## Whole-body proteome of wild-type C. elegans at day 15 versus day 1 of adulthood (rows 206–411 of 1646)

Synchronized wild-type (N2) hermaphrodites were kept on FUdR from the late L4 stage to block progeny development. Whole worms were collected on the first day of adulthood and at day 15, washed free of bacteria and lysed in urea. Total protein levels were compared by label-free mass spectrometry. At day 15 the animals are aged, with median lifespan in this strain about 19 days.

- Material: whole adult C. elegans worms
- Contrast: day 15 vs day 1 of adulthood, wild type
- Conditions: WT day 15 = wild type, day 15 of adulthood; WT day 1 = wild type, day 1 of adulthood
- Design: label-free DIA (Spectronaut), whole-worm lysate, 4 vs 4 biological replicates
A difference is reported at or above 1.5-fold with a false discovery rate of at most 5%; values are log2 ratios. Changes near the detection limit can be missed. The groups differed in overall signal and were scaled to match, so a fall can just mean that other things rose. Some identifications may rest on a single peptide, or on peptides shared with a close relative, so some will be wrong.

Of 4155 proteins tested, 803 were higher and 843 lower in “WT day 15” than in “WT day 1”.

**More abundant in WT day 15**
- CELE_Y69H2.3 – Follistatin-like domain-containing protein [L8E6L7]: +2.6
- algn-11 – GDP-Man:Man(3)GlcNAc(2)-PP-Dol alpha-1,2-mannosyltransferase [P53993]: +2.5
- CELE_ZK813.3 – FIP (Fungus-Induced Protein) Related [Q23604]: +2.5
- pals-37 – Protein containing ALS2cr12 (ALS2CR12) domain [B6EU63]: +2.5
- har-1 – Hemiasterlin resistant protein 1 [Q09254]: +2.5
- zmp-4 – Zinc MetalloProtease [Q23227]: +2.5
- C10G8.4 – TIL domain-containing protein [Q94162]: +2.5
- C17H12.11 – UPF0506 domain-containing protein [O45082]: +2.5
- C47G2.3 – Mitochondrial import inner membrane translocase subunit tim-22 [Q9NAQ9]: +2.5
- C46C2.5 – DUF19 domain-containing protein [Q9U3M0]: +2.4
- CELE_F30A10.14 – Saposin B-type domain-containing protein [A5Z2U9]: +2.4
- CELE_Y57G7A.1 – Secreted protein [O76628]: +2.4
- dur-1 – Dauer Up-Regulated [Q19790]: +2.4
- ttr-2 – Transthyretin-like protein 2 [P34500]: +2.4
- CELE_Y62H9A.4 – DUF4362 domain-containing protein [Q9XWT4]: +2.4
- C08F8.2 – ATP-dependent RNA helicase SUV3 homolog, mitochondrial [Q17828]: +2.4
- ergo-1 – Piwi-like protein ergo-1 [O61931]: +2.3
- CELE_Y55F3BR.1 – ATP-dependent RNA helicase DDX1 [Q9N341]: +2.3
- ttr-20 – TransThyretin-Related family domain [Q20089]: +2.3
- CELE_Y37D8A.19 – Secreted protein [Q9XWU9]: +2.3
- ule-3 – Uterine Lumin Expressed/locailized [Q18947]: +2.3
- Y18D10A.3 – NAD(P)H-hydrate epimerase [Q9XW15]: +2.3
- phat-3 – PHAryngeal gland Toxin-related [O16225]: +2.3
- CELE_T28A11.2 – T20D4.11-like domain-containing protein [A5HU97]: +2.3
- CELE_Y45F10B.3 – RNA-binding protein [O62468]: +2.3
- CELE_F40F8.5 – Expressed conserved protein [H2L2A0]: +2.3
- CELE_T23B3.2 – Plasma membrane proteolipid 3 [P91491]: +2.3
- CELE_D1054.10 – DUF1525 domain-containing protein [Q18943]: +2.3
- pes-23 – Patterned Expression Site [Q19442]: +2.3
- CELE_H05C05.1 – RRM domain-containing protein [H2L0A8]: +2.3
- C41G11.1 – Calcineurin-like phosphoesterase domain-containing protein [Q3Y403]: +2.3
- btb-14 – BTB/POZ domain-containing protein Y57A10B.3 [Q9XWH8]: +2.3
- F08B12.4 – Uncharacterized protein F08B12.4 [Q19191]: +2.2
- C02G6.1 – Uncharacterized protein [Q17592]: +2.2
- pho-14 – Intestinal acid PHOsphatase [O17373]: +2.2
- ttr-46 – Transthyretin-like protein 46 [Q22285]: +2.2
- R04B3.2 – Putative N(4)-(beta-N-acetylglucosaminyl)-L-asparaginase [Q21697]: +2.2
- C08A9.10 – DUF19 domain-containing protein [Q27GT6]: +2.2
- C44B7.5 – Uncharacterized protein C44B7.5 [Q18594]: +2.2
- tbh-1 – Tyramine beta-hydroxylase [Q9XTQ6]: +2.2
- impk-1 – Kinase [O62519]: +2.2
- mdmh-35 – Uncharacterized protein mdmh-35 [P45967]: +2.2
- C34F11.5 – Tyrosine-protein kinase [Q18462]: +2.2
- CELE_T04A8.8 – Rad60/SUMO-like domain-containing protein [Q22144]: +2.2
- phm-2 – Pharyngeal muscle protein 2 [O62203]: +2.2
- CELE_Y57G11B.5 – DUF19 domain-containing protein [O18224]: +2.1
- gale-1 – UDP-glucose 4-epimerase [Q564Q1]: +2.1
- ttr-16 – Transthyretin-like protein 16 [P55955]: +2.1
- B0513.4 – Transposase [O45227]: +2.1
- CELE_Y51H7C.13 – CC domain-containing protein [Q9N3I1]: +2.1
- CELE_ZC373.2 – Secreted protein [Q23258]: +2.1
- mtl-1 – Metallothionein-1 [P17511]: +2.1
- CELE_F45D3.4 – Uncharacterized protein [Q20420]: +2.1
- haf-7 – HAlF transporter (PGP related) [Q9U275]: +2.1
- ule-4 – UPF0375 protein ule-4 [O62053]: +2.1
- CELE_Y39B6A.1 – Histidine-rich glycoprotein-like [Q9NES7]: +2.1
- CELE_T28H10.3 – legumain [G5EBF4]: +2.1
- CELE_F55B11.2 – DUF19 domain-containing protein [O17891]: +2.1
- CELE_F54B8.4 – Small, acid-soluble spore protein gamma-type [H9G342]: +2.1
- CELE_F47G3.4 – TIL domain-containing protein [G4S7A1]: +2.1
- CELE_F25E2.2 – Abnormal cell migration protein 18-like fibronectin type I domain-containing protein [G4SF79]: +2.0
- sto-1 – Stomatin-1 [Q19200]: +2.0
- asp-4 – Aspartic protease 4 [Q21966]: +2.0
- CELE_Y51A2D.14 – Transcellular chaperone signaling (X)cross tissue [Q9XXR2]: +2.0
- ttr-26 – TransThyretin-Related family domain [Q9XXR5]: +2.0
- C01G6.3 – Lipoprotein [Q17572]: +2.0
- tbb-6 – Tubulin beta chain [G5EF01]: +2.0
- ttr-17 – TransThyretin-Related family domain [Q9XWL1]: +2.0
- T19C3.5 – Uncharacterized protein T19C3.5 [Q10011]: +2.0
- ttr-5 – Transthyretin-like protein 5 [Q03575]: +2.0
- CELE_F38A6.5 – T20D4.11-like domain-containing protein [B5BM45]: +2.0
- CELE_Y43F4B.9 – methylated diphthine methylhydrolase [G5EBG2]: +2.0
- mtm-3 – Phosphatidylinositol-3,5-bisphosphate 3-phosphatase MTMR3 [Q22712]: +2.0
- far-6 – Fatty Acid/Retinol binding protein [Q9XUB7]: +2.0
- CELE_K02F6.7 – Tudor domain-containing protein [O16628]: +2.0
- cav-1 – Caveolin-1 [Q94051]: +2.0
- hda-3 – Histone deacetylase [G5ECH0]: +2.0
- CELE_D1086.12 – DUF19 domain-containing protein [B5U8P0]: +1.9
- pvf-1 – PDGF/VEGF growth factor related [Q9N413]: +1.9
- mct-5 – MonoCarboxylate Transporter family [Q22109]: +1.9
- C04F12.1 – Piwi domain-containing protein [Q9XVF1]: +1.9
- dpf-2 – Dipeptidyl peptidase family member 2 [Q18253]: +1.9
- ctns-1 – Cystinosin homolog [Q09500]: +1.9
- CELE_F54A3.2 – TOG domain-containing protein [Q9N4J7]: +1.9
- clec-56 – C-type LECtin [Q19230]: +1.9
- CELE_R08F11.1 – Non-lysosomal glucosylceramidase [O01893]: +1.9
- CELE_F59B1.8 – CHK kinase-like domain-containing protein [O61882]: +1.9
- ccg-1 – Conserved Cysteine/Glycine domain protein [Q9NA39]: +1.9
- C25E10.10 – TIL domain-containing protein [Q18159]: +1.9
- CELE_H29C22.1 – NTF2-like domain-containing protein [A2V8C8]: +1.9
- CELE_F08G2.5 – WW domain-containing protein [Q9XVA3]: +1.9
- CELE_F55G11.4 – CUB-like domain-containing protein [G5EC22]: +1.9
- CELE_Y50D4C.3 – Survival of motor neuron-related-splicing factor 30 [Q965Q9]: +1.9
- mbk-1 – Dual specificity tyrosine-phosphorylation-regulated kinase mbk-1 [Q8WQL7]: +1.9
- CELE_F38E9.1 – PLCXc domain-containing protein [Q20177]: +1.9
- acp-5 – ACid Phosphatase family [Q19390]: +1.9
- dss-1 – Probable 26S proteasome complex subunit dss-1 [Q95Y72]: +1.9
- CELE_F20G2.3 – CRAL-TRIO domain-containing protein [Q93546]: +1.9
- brp-1 – Bypass of Response to Pheromone in yeast [Q9U1S2]: +1.8
- hsp-16.1 – Heat shock protein Hsp-16.1/Hsp-16.11 [P34696]: +1.8
- nlp-47 – Neuropeptide-Like Protein [O76722]: +1.8
- dcap-2 – m7GpppN-mRNA hydrolase dcap-2 [O62255]: +1.8
- famk-1 – Extracellular serine/threonine protein kinase CeFam20 [Q9XTW2]: +1.8

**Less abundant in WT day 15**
- set-29 – SET (Trithorax/polycomb) domain containing [Q9BPP1]: -2.3
- rpl-38 – Large ribosomal subunit protein eL38 [O17570]: -2.3
- rpl-24 – Large ribosomal subunit protein eL24 [O01868]: -2.3
- CELE_F23B12.4 – ShKT domain-containing protein [A8WHS3]: -2.2
- let-767 – Very-long-chain 3-oxooacyl-coA reductase let-767 [Q09517]: -2.2
- CELE_Y62E10A.13 – Phosphoserine phosphatase [A0A061ACH4]: -2.2
- CELE_W10C8.5 – arginine kinase [O45011]: -2.2
- CELE_F58B4.5 – CHK kinase-like domain-containing protein [Q20974]: -2.2
- rps-18 – Ribosomal Protein, Small subunit [O18240]: -2.2
- sur-5 – Acetoacetyl-CoA synthetase [Q21166]: -2.2
- lbp-7 – Fatty acid-binding protein homolog 7 [O02323]: -2.2
- hphd-1 – Hydroxyacid-oxoacid transhydrogenase, mitochondrial [Q9U2M4]: -2.2
- lbp-6 – Fatty acid-binding protein homolog 6 [O01812]: -2.2
- CELE_M02H5.8 – 30S ribosomal protein S15 [A0A0K3AVS5]: -2.1
- clec-52 – C-type LECtin [Q17452]: -2.1
- lys-1 – Lysozyme-like protein 1 [O62415]: -2.1
- gpd-3 – Glyceraldehyde-3-phosphate dehydrogenase 3 [P17330]: -2.1
- elo-2 – Long chain fatty acid elongase 2 [Q9XVQ9]: -2.1
- ech-2 – Enoyl-CoA Hydratase [D1MN80]: -2.1
- cps-6 – Endonuclease G, mitochondrial [Q95NM6]: -2.1
- cul-1 – Cullin-1 [Q17389]: -2.1
- rpl-26 – Large ribosomal subunit protein uL24 [Q19869]: -2.1
- rpl-13 – Large ribosomal subunit protein eL13 [P91128]: -2.1
- dnj-21 – Mitochondrial import inner membrane translocase subunit TIM14 [P91454]: -2.1
- mrpl-1 – Mitochondrial Ribosomal Protein, Large [Q7KPW7]: -2.1
- sptl-1 – Serine palmitoyltransferase 1 [P91079]: -2.0
- rpl-37A – Large ribosomal subunit protein eL43 [Q9U2A8]: -2.0
- CELE_K07F5.15 – Leydig cell tumor 10 kDa protein homolog [I7J4C6]: -2.0
- CELE_Y57A10A.23 – Thioredoxin domain-containing protein [Q9NA78]: -2.0
- C17H12.8 – CUB-like domain-containing protein [O45078]: -2.0
- acox-1.6 – Acyl-coenzyme A oxidase [Q93839]: -2.0
- clu-1 – Clustered mitochondria protein homolog [P34466]: -2.0
- CELE_F49C12.7 – CHK kinase-like domain-containing protein [Q20584]: -2.0
- rps-6 – Small ribosomal subunit protein eS6 [Q9NEN6]: -2.0
- acdh-1 – Acyl CoA DeHydrogenase [H2KZG6]: -2.0
- rps-7 – Small ribosomal subunit protein eS7 [Q23312]: -2.0
- qdpr-1 – Quinoid DihydroPteridine Reductase [Q9XVJ3]: -1.9
- adh-1 – Alcohol dehydrogenase 1 [Q17334]: -1.9
- rpl-10a – Large ribosomal subunit protein uL1 [Q9N4I4]: -1.9
- CELE_F55F3.2 – Carboxylic ester hydrolase [Q8MQ23]: -1.9
- rpl-7A – Large ribosomal subunit protein eL8 [Q966C6]: -1.9
- pmt-1 – Phosphoethanolamine N-methyltransferase 1 [Q23552]: -1.9
- rpl-23A.2 – Large ribosomal subunit protein uL23B [Q20647]: -1.9
- hil-5 – Histone H1.5 [O01833]: -1.9
- CELE_M04B2.4 – FAD-dependent oxidoreductase domain-containing protein 1 [Q21504]: -1.9
- bas-1 – Biogenic Amine Synthesis related [H2KYG4]: -1.9
- lron-7 – ELRR (Extracellular Leucine-Rich Repeat) ONly [H2L0D5]: -1.9
- rps-28 – Small ribosomal subunit protein eS28 [Q95Y04]: -1.9
- ZK1307.1 – Uncharacterized protein ZK1307.1 [Q09359]: -1.9
- aldo-1 – Fructose-bisphosphate aldolase 1 [P54216]: -1.9
- rps-27 – Small ribosomal subunit protein eS27 [Q9TXP0]: -1.9
- rps-26 – Small ribosomal subunit protein eS26 [O45499]: -1.9
- ndua-12 – Probable NADH dehydrogenase [ubiquinone] 1 alpha subcomplex subunit 12 [Q9N2W7]: -1.9
- cpr-5 – Cathepsin B-like cysteine proteinase 5 [P43509]: -1.9
- dhfr-1 – Putative dihydrofolate reductase [Q93341]: -1.9
- F54F2.9 – Uncharacterized protein F54F2.9 [P34454]: -1.9
- far-7 – Fatty Acid/Retinol binding protein [Q9TZ51]: -1.9
- asp-1 – Aspartic protease 1 [G5EEI4]: -1.9
- nlp-26 – Neuropeptide-Like Protein [Q9XWN4]: -1.8
- CELE_T08H10.1 – NADP-dependent oxidoreductase domain-containing protein [Q22352]: -1.8
- acbp-1 – Acyl-CoA-binding protein homolog 1 [O01805]: -1.8
- C53D6.7 – Galectin [Q18813]: -1.8
- C49F8.3 – Domain of unknown function DB domain-containing protein [Q18709]: -1.8
- gln-3 – Glutamine synthetase [Q9U307]: -1.8
- CELE_F23C8.5 – Electron transfer flavoprotein subunit beta [Q9TXI4]: -1.8
- nlt-1 – Non-specific lipid-transfer protein-like 1 [Q23655]: -1.8
- CELE_F57H12.6 – DUF148 domain-containing protein [O45097]: -1.8
- gst-26 – Glutathione S-Transferase [Q9NAB4]: -1.8
- test-1 – Vertebrate proteoglycan TESTican homolog [O44466]: -1.8
- dct-18 – DAF-16/FOXO Controlled, germline Tumor affecting [O62277]: -1.8
- got-2.2 – Aspartate aminotransferase [Q17994]: -1.8
- kat-1 – Acetyl-CoA acetyltransferase homolog, mitochondrial [Q22100]: -1.8
- gcst-1 – Aminomethyltransferase [Q22968]: -1.8
- rps-5 – Small ribosomal subunit protein uS7 [P49041]: -1.8
- C50F2.4 – DUF281 domain-containing protein [P91177]: -1.8
- rpl-5 – Large ribosomal subunit protein uL18 [P49405]: -1.8
- rpl-6 – Large ribosomal subunit protein eL6 [P47991]: -1.8
- C24G6.8 – Probable peptidyl-tRNA hydrolase 2 [O76387]: -1.8
- pmp-4 – Peroxisomal Membrane Protein related [O45730]: -1.8
- vdac-1 – Probable voltage-dependent anion-selective channel [Q21752]: -1.8
- mak-2 – MAP kinase-activated protein kinase mak-2 [Q965G5]: -1.8
- CELE_Y49E10.18 – Fungal lipase-type domain-containing protein [Q9XTU3]: -1.8
- rps-20 – Ribosomal Protein, Small subunit [Q8WQA8]: -1.8
- mrpl-20 – Mitochondrial Ribosomal Protein, Large [Q9NAG2]: -1.8
- ubr-5 – UBR E3 ubiquitin ligase homolog [G5EDT9]: -1.8
- pept-1 – Peptide transporter family 1 [Q21219]: -1.8
- rpl-30 – Ribosomal Protein, Large subunit [Q9XWS4]: -1.8
- unc-97 – LIM domain-containing protein unc-97 [P50464]: -1.8
- C49A9.9 – FHA domain-containing protein [Q9BKP7]: -1.8
- spl-1 – Sphingosine-1-phosphate lyase [Q9Y194]: -1.7
- CELE_F02E9.1 – Vacuolar ATPase assembly protein VMA22 [O01314]: -1.7
- cpr-4 – Cathepsin B-like cysteine proteinase 4 [P43508]: -1.7
- apy-1 – Apyrase apy-1 [Q19202]: -1.7
- rps-16 – Small ribosomal subunit protein uS9 [Q22054]: -1.7
- ges-1 – Gut esterase 1 [Q04457]: -1.7
- CELE_T02D1.8 – DUF4440 domain-containing protein [G5ECA7]: -1.7
- CELE_Y37E3.8 – Large ribosomal subunit protein uL15 [Q9BKU5]: -1.7
- rpl-8 – Large ribosomal subunit protein uL2 [Q9XVF7]: -1.7
- CELE_Y53G8AR.8 – ATP synthase subunit s-like protein [Q9N3G1]: -1.7
- T19C3.4 – Uncharacterized protein T19C3.4 [Q10010]: -1.7
- CELE_T20D3.6 – HIG1 domain-containing protein [O01257]: -1.7
- rpl-18 – Large ribosomal subunit protein eL18 [O45946]: -1.7
- C45B2.1 – Neuropeptide-Like Protein [Q95YC6]: -1.7